# syne2b – Spectrin repeat-containing, nuclear envelope 2b in Danio rerio

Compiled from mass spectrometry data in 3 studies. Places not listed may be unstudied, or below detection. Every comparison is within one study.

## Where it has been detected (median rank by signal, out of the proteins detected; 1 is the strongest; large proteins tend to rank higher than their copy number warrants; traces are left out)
atrium — no. 360 of 5300 (1 study)
ventricle — no. 420 of 5000 (1 study)
embryo — no. 3400 of 7700 (1 study)
larval trunk — no. 3400 of 5700 (1 study)